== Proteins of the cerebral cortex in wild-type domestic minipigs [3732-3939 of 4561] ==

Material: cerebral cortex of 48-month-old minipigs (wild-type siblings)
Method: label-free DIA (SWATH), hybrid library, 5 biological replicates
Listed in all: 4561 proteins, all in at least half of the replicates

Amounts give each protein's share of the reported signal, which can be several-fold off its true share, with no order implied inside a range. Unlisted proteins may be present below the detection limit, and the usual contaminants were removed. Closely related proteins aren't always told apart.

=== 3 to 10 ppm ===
gene_name,protein_id,name
A0A480RQR3,A0A480RQR3,Arylamine N-acetyltransferase 1
A0A5G2QN35,A0A5G2QN35,UEV domain-containing protein
A0A8W4F774,A0A8W4F774,Small ribosomal subunit protein uS14
A0A8W4FC76,A0A8W4FC76,
ABCB7,A0A286ZXE4,"Iron-sulfur clusters transporter ABCB7, mitochondrial"
ADCY5,I3L9P4,Adenylate cyclase type 5
ADGRL2,A0A8D1NTY0,Adhesion G protein-coupled receptor L2
AKT2,K7GLV2,non-specific serine/threonine protein kinase
AMIGO1,A0A286ZN55,Amphoterin-induced protein 1
ANKRD34A,A0A287ALF7,Ankyrin repeat domain 34A
ARFGAP2,A0A5K1U8N6,ADP-ribosylation factor GTPase-activating protein 2
ARIH2,A0A4X1SZT7,E3 ubiquitin-protein ligase ARIH2
ARL2BP,A0A4X1SDE4,ADP-ribosylation factor-like protein 2-binding protein
ARMC8,A0A286ZXK9,Armadillo repeat-containing protein 8
ARMCX3,A0A287BGW5,Armadillo repeat-containing X-linked protein 3
ATG16L1,F1SM42,Autophagy related 16 like 1
B2M,Q07717,Beta-2-microglobulin
BABAM1,A0A286ZQV9,BRISC and BRCA1-A complex member 1
BCAP29,A0A4X1V4F7,B-cell receptor-associated protein
BDH1,F1SQX8,"D-beta-hydroxybutyrate dehydrogenase, mitochondrial"
BNIP2,A0A287B984,BCL2 interacting protein 2
BRWD1,I3LT95,Proteasome assembly chaperone 1
BTF3,A0A287BJ88,Transcription factor BTF3
C19orf12,A0A8W4FP51,Chromosome 6 C19orf12 homolog
C1QTNF4,A0A8W4F866,Complement C1q tumor necrosis factor-related protein 4
C2orf69,A0A5G2R153,Chromosome 2 open reading frame 69
CABP1,A0A4X1T798,Calcium binding protein 1
CASP3,A0A8D1LRN3,Caspase-3
CBX5,F2Z5T3,Chromobox 5
CCK,P01356,Cholecystokinin
CDH11,F1RFU7,Cadherin 11
CLEC2L,A0A287AIV6,C-type lectin domain family 2 member L
CLPX,A0A287ADU8,"ATP-dependent clpX-like chaperone, mitochondrial"
CMC1,A0A5G2QBF4,COX assembly mitochondrial protein
COLEC12,K9J4M9,Collectin-12
CRYBB2,A0A4X1SM39,Beta-crystallin B2
CSNK1D,M3VH47,non-specific serine/threonine protein kinase
CSRP2,A0A5G2QYU2,Cysteine and glycine-rich protein 2
CTNNBL1,A0A287BQI0,Beta-catenin-like protein 1
CTSZ,A5GFX7,Cathepsin Z
CYBC1,F1S010,Essential for reactive oxygen species protein
DLGAP1,A0A287B2P3,DLG associated protein 1
DPH2,A0A4X1W2Z0,2-(3-amino-3-carboxypropyl)histidine synthase subunit 2
DTD2,I3LU71,D-aminoacyl-tRNA deacylase 2
ECHDC3,F1RUP0,"Enoyl-CoA hydratase domain-containing protein 3, mitochondrial"
EDC3,A0A4X1TMS6,Enhancer of mRNA-decapping protein 3
EIF4E2,A0A287B357,Eukaryotic translation initiation factor 4E type 2
ERMP1,F1SMM0,Endoplasmic reticulum metallopeptidase 1
F1S0T0,F1S0T0,
FAM210A,A0A8W4FMJ1,Protein FAM210A
FAM234A,F1RGX2,Protein FAM234A
FAM234B,A0A286ZWF4,Family with sequence similarity 234 member B
FAM241B,A0A481DFA0,Family with sequence similarity 241 member B
FAM3C,A0A480TAV6,FAM3 metabolism regulating signaling molecule C
FBLN1,F1SM61,Fibulin-1
FBP1,P00636,"Fructose-1,6-bisphosphatase 1"
FBXO22,A0A287BQ70,F-box only protein 22 isoform a
FIP1L1,A0A286ZNR6,Pre-mRNA 3'-end-processing factor FIP1
FLAD1,A0A286ZN22,FAD synthase
GAB1,K7GMT0,GRB2 associated binding protein 1
GABRA2,I3L720,Gamma-aminobutyric acid receptor subunit alpha-2
GAN,A0A5G2QGY3,Gigaxonin
GDF1,F1S7D5,Growth differentiation factor 1
GIMAP4,A0A286ZV97,"GTPase, IMAP family member 4"
GOLGA7B,A0A5G2QC22,Golgin A7 family member B
GOSR2,A0A287BIC8,Golgi SNAP receptor complex member 2
GRID1,F1SEP5,Glutamate receptor
GYG2,A0A287BBS7,glycogenin glucosyltransferase
HACE1,D3K5N2,E3 ubiquitin-protein ligase HACE1
HAX1,F1RGL0,HCLS1-associated protein X-1
HDAC4,A0A287BQF9,Histone deacetylase
HDHD5,F1SHR6,Haloacid dehalogenase-like hydrolase domain-containing 5
HEATR5B,A0A287BPP2,HEAT repeat-containing protein 5B
HEBP2,F1S6A9,Heme-binding protein 2
HM13,A0A287AIQ7,Histocompatibility minor 13
HRG,A0A481B9A6,Histidine-rich glycoprotein
HTATIP2,A0A5G2QQJ7,Protein HTATIP2
ILVBL,F1SAN6,2-hydroxyacyl-CoA lyase 2
IQGAP2,A0A8W4FQ33,IQ motif containing GTPase activating protein 2
IQSEC2,F1RUI3,IQ motif and Sec7 domain ArfGEF 2
IRF2BPL,A0A8W4FEM4,Interferon regulatory factor 2 binding protein like
KCNA4,F1SGM9,Potassium voltage-gated channel subfamily A member 4
KCNA6,A0A8W4FBH8,Potassium voltage-gated channel subfamily A member 6
KCNC1,A0A287BDS8,Potassium voltage-gated channel subfamily C member 1
KCTD21,M3VK38,Potassium channel tetramerisation domain containing 21
KIAA1191,A0A4X1SLI1,Putative monooxygenase p33MONOX
LCN2,F1RRX1,Lipocalin 2
LGI2,I3LK56,Leucine-rich repeat LGI family member 2
LINGO2,A0A8W4FBD2,Leucine rich repeat and Ig domain containing 2
LMTK2,F1RFL2,Serine/threonine-protein kinase LMTK2
LOC110256000,A0A5G2RD43,Amine oxidase
LOC396685,F1SCD0,Serpin domain-containing protein
LPCAT1,F1S029,Lysophosphatidylcholine acyltransferase 1
LRRC4B,A0A286ZY04,Leucine rich repeat containing 4B
LUC7L2,A0A4X1V930,RNA-binding protein Luc7-like
LZTS1,I3LIH3,Leucine zipper tumor suppressor 1
MAGOH,A0A4X1WAU1,"Mago homolog, exon junction complex subunit"
MAP3K7,B0LXP4,Mitogen-activated protein kinase kinase kinase 7
MCFD2,K7GQY4,"Multiple coagulation factor deficiency 2, ER cargo receptor complex subunit"
MFSD6,A0A4X1TE34,Major facilitator superfamily domain-containing protein 6
MLLT11,F1SSX7,Protein AF1q
MLST8,F1RFA8,Target of rapamycin complex subunit LST8
MRPL39,A0A287BI43,Large ribosomal subunit protein mL39
MRPL41,A0A8D1F1K9,Mitochondrial ribosomal protein L41
MRPS28,A0A0M3KL56,"28S ribosomal protein S28, mitochondrial"
MTR,F1RHM1,Methionine synthase
MYO1B,A0A4X1T0K4,Unconventional myosin-Ib
NAA25,A0A286ZT74,"N-alpha-acetyltransferase 25, NatB auxiliary subunit"
NAAA,F1RYU7,N-acylethanolamine-hydrolyzing acid amidase
NASP,A0A4X1W4K8,Nuclear autoantigenic sperm protein
NAT8L,A0A287A0P1,N-acetylaspartate synthetase
NAV1,A0A287A797,Neuron navigator 1
NDFIP1,A0A287B0W0,Nedd4 family interacting protein 1
NDUFAF2,A0A4X1UUR8,NADH:ubiquinone oxidoreductase complex assembly factor 2
NEK7,A0A4X1SPG3,NEK6-subfamily protein kinase
NES,I3LNY6,Nestin
NOSIP,A0A5G2QVZ0,Nitric oxide synthase-interacting protein
NTPCR,F1RGU8,Cancer-related nucleoside-triphosphatase isoform 1
NUBPL,A0A8D0SJ72,Iron-sulfur cluster transfer protein NUBPL
NUP50,A0A287BFB9,Nuclear pore complex protein Nup50
NUP88,A0A287A9U8,Nucleoporin 88
NXPH1,A0A4X1TLU6,Neurexophilin
OSGEP,F1S8H4,N(6)-L-threonylcarbamoyladenine synthase
OTUD6B,F1RXF7,ubiquitinyl hydrolase 1
PANX1,A0A287B8K3,Pannexin
PCBD1,F1SUB1,Pterin-4-alpha-carbinolamine dehydratase
PDLIM7,A0A8W4FLI0,PDZ and LIM domain protein 7
PDZD11,Q6QA76,PDZ domain-containing protein 11
PIGS,I3LLF3,GPI transamidase component PIG-S
PIP4P1,A0A286ZUJ8,"Phosphatidylinositol-4,5-bisphosphate 4-phosphatase"
PIP5KL1,F1RRZ1,Phosphatidylinositol 4-phosphate 5-kinase-like protein 1
PLEKHA1,A0A5G2RDR8,Pleckstrin homology domain containing A1
PLGRKT,A0A4X1W8A0,Plasminogen receptor with a C-terminal lysine
PLXND1,A0A5G2QWP0,Plexin-D1
PMM2,A0A5G2QI20,Phosphomannomutase
POFUT1,Q00P49,GDP-fucose protein O-fucosyltransferase 1
PPP1R12C,A0A5G2QP28,Protein phosphatase 1 regulatory subunit
PPP1R14C,A0A5G2RL03,Protein phosphatase 1 regulatory subunit 14
PPP1R3F,A0A5G2QR02,Protein phosphatase 1 regulatory subunit 3F
PQBP1,G3FP13,Polyglutamine-binding protein 1
PRKAG1,Q09138,5'-AMP-activated protein kinase subunit gamma-1
PRKCD,A0A287B8W9,Protein kinase C delta type
PRPF40A,A0A287AX30,Pre-mRNA-processing factor 40 homolog A
PRR36,F1SA83,Proline rich 36
PTPN1,A0A287BAQ6,Tyrosine-protein phosphatase non-receptor type
PTPRE,F1SDK4,Receptor-type tyrosine-protein phosphatase
PTPRG,F1SGH0,Receptor-type tyrosine-protein phosphatase gamma
PTPRK,A0A287AP07,Receptor-type tyrosine-protein phosphatase kappa
PXK,A0A480EIA9,PX domain-containing protein kinase-like protein
RALY,A0A286ZLQ8,RALY heteroous nuclear ribonucleoprotein
RANBP9,F1RV77,RAN binding protein 9
RCN1,F1SGP8,Reticulocalbin-1
REEP1,I3LD14,Receptor expression-enhancing protein
RENBP,P17560,N-acylglucosamine 2-epimerase
RETREG2,F1SR88,Reticulophagy regulator family member 2
RIMS2,A0A287AJI0,Regulating synaptic membrane exocytosis 2
RNF141,A0A287AJU8,RING finger protein 141
ROBO1,A0A5G2RCG2,Roundabout guidance receptor 1
SAMD12,A0A286ZKL4,Sterile alpha motif domain containing 12
SEC24A,A0A287AWH7,"SEC24 homolog A, COPII coat complex component"
SEC62,I3LND2,Translocation protein SEC62
SERPINI1,F1SH33,Serpin family I member 1
SHANK3,A0A287ASF0,SH3 and multiple ankyrin repeat domains 3
SHF,A0A8W4FKL2,Src homology 2 domain containing F
SHISA7,A0A287ACI3,Shisa family member 7
SIRT3,A0A5G2R1I1,Sirtuin 3
SLC25A10,A0A287ASR0,Mitochondrial dicarboxylate carrier
SLC25A23,A0A286ZIW7,Mitochondrial adenyl nucleotide antiporter SLC25A23
SLC38A3,A0A4X1SL32,Solute carrier family 38 member 3
SLC6A7,F1RL70,Transporter
SLC7A5,K9IVK6,Large neutral amino acids transporter small subunit 1
SLITRK1,F1RP64,SLIT and NTRK like family member 1
SMARCE1,F1RXE6,SWI/SNF-related matrix-associated actin-dependent regulator of chromatin subfamily E member 1
SMCR8,A0A287BAX9,SMCR8-C9orf72 complex subunit
SMPD1,F1RMN6,Sphingomyelin phosphodiesterase
SNN,A0A8W4F7C0,Stannin
SNX18,A0A286ZPT1,Sorting nexin 18
SPOCK1,A0A286ZS89,Testican-1
SRSF9,F1RJJ0,Serine/arginine-rich splicing factor 9
STARD7,F1SU33,"StAR-related lipid transfer protein 7, mitochondrial"
STAT5A,Q9TUZ1,Signal transducer and activator of transcription 5A
STAU1,A0A8D0MEJ0,Double-stranded RNA-binding protein Staufen homolog 1
STX6,A0A8D0PTS4,Syntaxin 6
TARS3,F1RZ96,threonine--tRNA ligase
TCOF1,A0A5G2R8J0,Treacle ribosome biosis factor 1
TIMP2,C0JPM4,Metalloproteinase inhibitor 2
TMED4,F1SSH7,Transmembrane p24 trafficking protein 4
TMEM126A,I3LJK4,Transmembrane protein 126A
TMLHE,F1RZS1,"Trimethyllysine dioxygenase, mitochondrial"
TP53BP2,F1S642,Apoptosis-stimulating of p53 protein 2 isoform 1
TRAF3,F1SA11,TNF receptor-associated factor
TRAPPC2,F1SRI0,Trafficking protein particle complex subunit 2
TTC9B,F1RHC3,Tetratricopeptide repeat domain 9B
UBR1,A0A286ZPW1,E3 ubiquitin-protein ligase
UBR2,A0A287A3C8,E3 ubiquitin-protein ligase
UBXN4,F1S0D8,UBX domain-containing protein 4
UNC119,F1RND0,Protein unc-119 homolog A
VKORC1L1,A0A5K1VIT7,vitamin-K-epoxide reductase (warfarin-sensitive)
VLDLR,A0A287BA27,Very low-density lipoprotein receptor
VPS13D,A0A287AE79,Vacuolar protein sorting 13 homolog D
VPS39,F1SFK5,VPS39 subunit of HOPS complex
VPS41,A0A4X1UHV5,Vacuolar protein sorting-associated protein 41 homolog
VTI1B,A0A4X1U8E2,Vesicle transport through interaction with t-SNAREs homolog 1B
WDR5,A0A480F1C4,WD repeat domain 5
ZBTB9,A0A8W4FF80,Zinc finger and BTB domain containing 9
ZNF638,A0A287BIY9,Zinc finger protein 638
ZNF706,A0A8W4FLV5,Zinc finger protein 706
ZNFX1,I3L5Z9,NFX1-type zinc finger-containing protein 1